Proteins of the tissue interface around Staphylococcus aureus kidney abscesses in mice, 4 days post infection (rows 1–219 of 2195)

Mice were infected systemically with Staphylococcus aureus, leading to abscesses in the kidney. The ring of tissue immediately surrounding each abscess, where host cells meet the lesion, was sampled from sections by microLESA, a spatially targeted liquid surface extraction, and analysed by label-free LC-MS/MS.

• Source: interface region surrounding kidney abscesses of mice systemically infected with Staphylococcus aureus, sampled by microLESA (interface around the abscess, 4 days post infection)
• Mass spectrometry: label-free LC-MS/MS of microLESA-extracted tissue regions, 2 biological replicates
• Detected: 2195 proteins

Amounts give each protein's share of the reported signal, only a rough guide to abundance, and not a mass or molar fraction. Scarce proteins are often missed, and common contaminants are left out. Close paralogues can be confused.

rank	symbol	accession	protein name	abundance (%)
1	Hbb-b1	P02088	Hemoglobin subunit beta-1	15
2	Actg1	P63260	Actin, cytoplasmic 2	10
3	Hba	P01942	Hemoglobin subunit alpha	6.6
4	H2ax	P27661	Histone H2AX	3.1
5	H1-2	P15864	Histone H1.2	2.2
6	H2bc3	Q64475	Histone H2B type 1-B	1.8
7	Vim	P20152	Vimentin	1.5
8	Myh9	Q8VDD5	Myosin-9	1.4
9	Fga	E9PV24	Fibrinogen alpha chain	1.3
10	H1-4	P43274	Histone H1.4	1.1
11	Atp5f1a	Q03265	ATP synthase F(1) complex subunit alpha, mitochondrial	1
12	H1-5	P43276	Histone H1.5	0.99
13	Tpm3-rs7	D3Z2H9	Tropomyosin 3, related sequence 7	0.91
14	Dbi	P31786	Acyl-CoA-binding protein	0.84
15	Hsp90ab1	P11499	Heat shock protein HSP 90-beta	0.77
16	H4c1	P62806	Histone H4	0.7
17	Hspa8	P63017	Heat shock cognate 71 kDa protein	0.64
18	Pdia3	P27773	Protein disulfide-isomerase A3	0.64
19	Gapdh	P16858	Glyceraldehyde-3-phosphate dehydrogenase	0.63
20	Eno1	P17182	Alpha-enolase	0.63
21	Alb	P07724	Albumin	0.6
22	Pkm	P52480	Pyruvate kinase PKM	0.59
23	Ywhaz	P63101	14-3-3 protein zeta/delta	0.58
24	Flna	Q8BTM8	Filamin-A	0.57
25	Aldob	Q91Y97	Fructose-bisphosphate aldolase B	0.53
26	Aldoa	P05064	Fructose-bisphosphate aldolase A	0.53
27	Ldhb	P16125	L-lactate dehydrogenase B chain	0.46
28	Ptma	P26350	Prothymosin alpha	0.46
29	H1-3	P43277	Histone H1.3	0.45
30	Msn	P26041	Moesin	0.43
31	Hspa5	P20029	Endoplasmic reticulum chaperone BiP	0.39
32	Ahnak	E9Q616	AHNAK nucleoprotein	0.38
33	Actc1/Acta2/Actg2/…	P68033	Actin, alpha cardiac muscle 1	0.38
34	Anxa1	P10107	Annexin A1	0.37
35	Tf	Q921I1	Serotransferrin	0.37
36	P4hb	P09103	Protein disulfide-isomerase	0.36
37	Hp	Q61646	Haptoglobin	0.36
38	H2ac6/Hist1h2ap/Hist1h2an/…	C0HKE2	Histone H2A type 1-C	0.34
39	Hnrnpa2b1	O88569	Heterogeneous nuclear ribonucleoproteins A2/B1	0.33
40	Eef1a1	P10126	Elongation factor 1-alpha 1	0.29
41	Tuba1b/Tuba1c	P05213	Tubulin alpha-1B chain	0.29
42	Hspd1	P63038	60 kDa heat shock protein, mitochondrial	0.29
43	Atp5f1b	P56480	ATP synthase F(1) complex catalytic subunit beta, mitochondrial	0.28
44	C3	P01027	Complement C3	0.28
45	Prdx1	P35700	Peroxiredoxin-1	0.28
46	Prdx5	P99029	Peroxiredoxin-5, mitochondrial	0.27
47	Anxa2	P07356	Annexin A2	0.27
48	Tln1	P26039	Talin-1	0.27
49	H3c2/H3c1/H3-3a/…	P84228	Histone H3.2	0.26
50	Fgg	Q8VCM7	Fibrinogen gamma chain	0.26
51	Vcp	Q01853	Transitional endoplasmic reticulum ATPase	0.26
52	Tkt	P40142	Transketolase	0.26
53	Lmna	P48678	Prelamin-A/C	0.26
54	Actn4	P57780	Alpha-actinin-4	0.25
55	Fgb	Q8K0E8	Fibrinogen beta chain	0.25
56	H2ac20/Hist2h2aa1	Q64523	Histone H2A type 2-C	0.25
57	Ptms	Q9D0J8	Parathymosin	0.24
58	Pfn1	P62962	Profilin-1	0.23
59	Sptan1	A3KGU5	Spectrin alpha chain, non-erythrocytic 1	0.23
60	Ywhag	P61982	14-3-3 protein gamma	0.23
61	S100a9	P31725	Protein S100-A9	0.23
62	Ldha	P06151	L-lactate dehydrogenase A chain	0.22
63	Anxa5	P48036	Annexin A5	0.22
64	Hpx	Q91X72	Hemopexin	0.22
65	Tpm4	Q6IRU2	Tropomyosin alpha-4 chain	0.22
66	Hnrnpk	P61979	Heterogeneous nuclear ribonucleoprotein K	0.22
67	Lcp1	Q61233	Plastin-2	0.22
68	H1-0	P10922	Histone H1.0	0.21
69	Cald1	Q8VCQ8	Caldesmon 1	0.2
70	Serpina3k	P07759	Serine protease inhibitor A3K	0.2
71	Hspe1	Q64433	10 kDa heat shock protein, mitochondrial	0.19
72	Etfb	Q9DCW4	Electron transfer flavoprotein subunit beta	0.19
73	Tmsb4x	P20065	Thymosin beta-4	0.19
74	Pzp	Q61838	Pregnancy zone protein	0.19
75	Ncl	P09405	Nucleolin	0.19
76	Ppia	P17742	Peptidyl-prolyl cis-trans isomerase A	0.19
77	Arg1	Q61176	Arginase-1	0.19
78	Hnrnpu	Q8VEK3	Heterogeneous nuclear ribonucleoprotein U	0.18
79	Fth1	P09528	Ferritin heavy chain	0.18
80	Rpl7a	P12970	Large ribosomal subunit protein eL8	0.18
81	Ywhah	P68510	14-3-3 protein eta	0.18
82	Ngp	O08692	Neutrophilic granule protein	0.17
83	Chil3	O35744	Chitinase-like protein 3	0.17
84	Rplp2	P99027	Large ribosomal subunit protein P2	0.17
85	H2az2/H2az1	Q3THW5	Histone H2A.V	0.17
86	Aco2	Q99KI0	Aconitate hydratase, mitochondrial	0.17
87	Rrbp1	Q99PL5	Ribosome-binding protein 1	0.17
88	Hsp90b1	P08113	Endoplasmin	0.17
89	Tpi1	P17751	Triosephosphate isomerase	0.16
90	Saa1	P05366	Serum amyloid A-1 protein	0.16
91	Rpl6	P47911	Large ribosomal subunit protein eL6	0.16
92	H1-1	P43275	Histone H1.1	0.15
93	Ezr	P26040	Ezrin	0.15
94	Serpinh1	P19324	Serpin H1	0.15
95	Atp1a1	Q8VDN2	Sodium/potassium-transporting ATPase subunit alpha-1	0.15
96	Arhgdia	Q99PT1	Rho GDP-dissociation inhibitor 1	0.15
97	Cfl1	P18760	Cofilin-1	0.14
98	Spp1	P10923	Osteopontin	0.14
99	Lmnb1	P14733	Lamin-B1	0.14
100	Myl6	Q60605	Myosin light polypeptide 6	0.14
101	Gsn	P13020	Gelsolin	0.14
102	Rps14	P62264	Small ribosomal subunit protein uS11	0.14
103	Mdh1	P14152	Malate dehydrogenase, cytoplasmic	0.14
104	Mdh2	P08249	Malate dehydrogenase, mitochondrial	0.14
105	Nme2	Q01768	Nucleoside diphosphate kinase B	0.13
106	Hspa9	P38647	Stress-70 protein, mitochondrial	0.13
107	Eef2	P58252	Elongation factor 2	0.13
108	Rpl22	P67984	Large ribosomal subunit protein eL22	0.13
109	Tagln2	Q9WVA4	Transgelin-2	0.13
110	Tpm1	F8WID5	Tropomyosin 1, alpha	0.13
111	Glud1	P26443	Glutamate dehydrogenase 1, mitochondrial	0.12
112	Rpl23a	P62751	Large ribosomal subunit protein uL23	0.12
113	Tgm2	P21981	Protein-glutamine gamma-glutamyltransferase 2	0.12
114	Tubb4b/Tubb4a	P68372	Tubulin beta-4B chain	0.12
115	Col6a3	E9PWQ3	Collagen alpha-3(VI) chain	0.12
116	Hnrnpa3	Q8BG05	Heterogeneous nuclear ribonucleoprotein A3	0.12
117	Rps3a	P97351	Small ribosomal subunit protein eS1	0.12
118	Akr1a1	Q9JII6	Aldo-keto reductase family 1 member A1	0.12
119	Tpm3	E9Q7Q3	Tropomyosin 3, gamma	0.12
120	Ybx1	P62960	Y-box-binding protein 1	0.11
121	Arpc1b	Q9WV32	Actin-related protein 2/3 complex subunit 1B	0.11
122	Hsp90aa1	P07901	Heat shock protein HSP 90-alpha	0.11
123	Plec	Q9QXS1	Plectin	0.11
124	Fn1	P11276	Fibronectin	0.11
125	Hnrnpa1	P49312	Heterogeneous nuclear ribonucleoprotein A1	0.11
126	Itih4	A6X935	Inter alpha-trypsin inhibitor, heavy chain 4	0.11
127	Ywhaq	P68254	14-3-3 protein theta	0.11
128	Clu	Q06890	Clusterin	0.11
129	Rps8	P62242	Small ribosomal subunit protein eS8	0.1
130	Rps3	P62908	Small ribosomal subunit protein uS3	0.1
131	Ywhab	Q9CQV8	14-3-3 protein beta/alpha	0.1
132	Nherf1	P70441	Na(+)/H(+) exchange regulatory cofactor NHE-RF1	0.1
133	Capg	P24452	Macrophage-capping protein	0.099
134	Lrp2	A2ARV4	Low-density lipoprotein receptor-related protein 2	0.099
135	Sptbn1	Q62261	Spectrin beta chain, non-erythrocytic 1	0.098
136	Rpl18	P35980	Large ribosomal subunit protein eL18	0.097
137	Calr	P14211	Calreticulin	0.097
138	Vil1	Q62468	Villin-1	0.097
139	Pgk1	P09411	Phosphoglycerate kinase 1	0.094
140	Cotl1	Q9CQI6	Coactosin-like protein	0.093
141	Flnb	Q80X90	Filamin-B	0.091
142	Cat	P24270	Catalase	0.091
143	Des	P31001	Desmin	0.09
144	Clic1	Q9Z1Q5	Chloride intracellular channel protein 1	0.09
145	Apoa4	P06728	Apolipoprotein A-IV	0.089
146	Atp5f1d	Q9D3D9	ATP synthase F(1) complex subunit delta, mitochondrial	0.089
147	Rps18	P62270	Small ribosomal subunit protein uS13	0.088
148	Pdia4	P08003	Protein disulfide-isomerase A4	0.088
149	Aldh2	P47738	Aldehyde dehydrogenase, mitochondrial	0.088
150	Acadm	P45952	Medium-chain specific acyl-CoA dehydrogenase, mitochondrial	0.087
151	Dync1i2	O88487	Cytoplasmic dynein 1 intermediate chain 2	0.087
152	Vcl	Q64727	Vinculin	0.087
153	Khsrp	Q3U0V1	Far upstream element-binding protein 2	0.082
154	Rpl13	P47963	Large ribosomal subunit protein eL13	0.082
155	Cap1	P40124	Adenylyl cyclase-associated protein 1	0.081
156	Uba1	Q02053	Ubiquitin-like modifier-activating enzyme 1	0.08
157	Taldo1	Q93092	Transaldolase	0.08
158	Krt8	P11679	Keratin, type II cytoskeletal 8	0.08
159	Serpina3n	Q91WP6	Serine protease inhibitor A3N	0.08
160	Iqgap1	Q9JKF1	Ras GTPase-activating-like protein IQGAP1	0.079
161	Ass1	P16460	Argininosuccinate synthase	0.079
162	Rpl7	P14148	Large ribosomal subunit protein uL30	0.079
163	Ckap4	Q8BMK4	Cytoskeleton-associated protein 4	0.078
164	Serpina1b	P22599	Alpha-1-antitrypsin 1-2	0.075
165	Myl12b	Q3THE2	Myosin regulatory light chain 12B	0.074
166	Rpl4	Q9D8E6	Large ribosomal subunit protein uL4	0.073
167	Rps28	P62858	Small ribosomal subunit protein eS28	0.073
168	Ftl1	P29391	Ferritin light chain 1	0.073
169	Eef1d	P57776	Elongation factor 1-delta	0.071
170	Rpl3	P27659	Large ribosomal subunit protein uL3	0.07
171	Tmsb10	Q6ZWY8	Thymosin beta-10	0.07
172	Rps20	P60867	Small ribosomal subunit protein uS10	0.069
173	Cp	G3X9T8	Ceruloplasmin	0.069
174	Gpi	P06745	Glucose-6-phosphate isomerase	0.068
175	Pgd	Q9DCD0	6-phosphogluconate dehydrogenase, decarboxylating	0.068
176	Apoa1	Q00623	Apolipoprotein A-I	0.068
177	Coro1a	O89053	Coronin-1A	0.068
178	Tubb5	P99024	Tubulin beta-5 chain	0.067
179	Rab11b/Rab11a	P46638	Ras-related protein Rab-11B	0.066
180	Mvp	Q9EQK5	Major vault protein	0.066
181	Map4	P27546	Microtubule-associated protein 4	0.066
182	Hcls1	P49710	Hematopoietic lineage cell-specific protein	0.066
183	Atp5mf	P56135	ATP synthase F(0) complex subunit f, mitochondrial	0.065
184	Rps6	P62754	Small ribosomal subunit protein eS6	0.065
185	Ndrg1	Q62433	Protein NDRG1	0.064
186	F13a1	Q8BH61	Coagulation factor XIII A chain	0.063
187	Gbp2	Q9Z0E6	Guanylate-binding protein 2	0.063
188	Calu	Q6XLQ8	Calumenin	0.063
189	Cox6b1	P56391	Cytochrome c oxidase subunit 6B1	0.062
190	Pgam1	Q9DBJ1	Phosphoglycerate mutase 1	0.061
191	Atp5pf	P97450	ATP synthase peripheral stalk subunit F6, mitochondrial	0.061
192	Dld	O08749	Dihydrolipoyl dehydrogenase, mitochondrial	0.061
193	Ywhae	P62259	14-3-3 protein epsilon	0.06
194	Rpsa	P14206	Small ribosomal subunit protein uS2	0.06
195	Cndp2	Q9D1A2	Cytosolic non-specific dipeptidase	0.059
196	Pc	Q05920	Pyruvate carboxylase, mitochondrial	0.059
197	Sord	Q64442	Sorbitol dehydrogenase	0.059
198	Tmpo	Q61029	Lamina-associated polypeptide 2, isoforms beta/delta/epsilon/gamma	0.059
199	Ltf	P08071	Lactotransferrin	0.058
200	Atp5me	Q06185	ATP synthase F(0) complex subunit e, mitochondrial	0.058
201	Rpl5	P47962	Large ribosomal subunit protein uL18	0.058
202	Ahcy	P50247	Adenosylhomocysteinase	0.058
203	Hmgb2	P30681	High mobility group protein B2	0.058
204	Atp5pd	Q9DCX2	ATP synthase peripheral stalk subunit d, mitochondrial	0.058
205	Scp2	P32020	Sterol carrier protein 2	0.057
206	Ehhadh	Q9DBM2	Peroxisomal bifunctional enzyme	0.057
207	Rpn1	Q91YQ5	Dolichyl-diphosphooligosaccharide--protein glycosyltransferase subunit 1	0.055
208	Immt	Q8CAQ8	MICOS complex subunit Mic60	0.055
209	St13	Q99L47	Hsc70-interacting protein	0.055
210	Hnrnpm	Q9D0E1	Heterogeneous nuclear ribonucleoprotein M	0.055
211	Aldh9a1	Q9JLJ2	4-trimethylaminobutyraldehyde dehydrogenase	0.055
212	Aldh6a1	Q9EQ20	Methylmalonate-semialdehyde/malonate-semialdehyde dehydrogenase [acylating], mitochondrial	0.054
213	Rps19	Q9CZX8	Small ribosomal subunit protein eS19	0.054
214	Rpl17	Q9CPR4	Large ribosomal subunit protein uL22	0.054
215	Pdia6	Q922R8	Protein disulfide-isomerase A6	0.052
216	Vdac1	Q60932	Non-selective voltage-gated ion channel VDAC1	0.052
217	Anxa4	P97429	Annexin A4	0.052
218	Suclg2	Q9Z2I8	Succinate--CoA ligase [GDP-forming] subunit beta, mitochondrial	0.052
219	Sfpq	Q8VIJ6	Splicing factor, proline- and glutamine-rich	0.052

The list combines renal epithelial proteins such as aldolase B and L-lactate dehydrogenase B with immune and clot-related proteins including vimentin, annexin A1, complement C3 and fibrinogen chains. Inducible nitric oxide synthase was detected at low abundance, consistent with activated inflammatory cells at the lesion edge. Hemoglobin ranks first, reflecting blood in the tissue.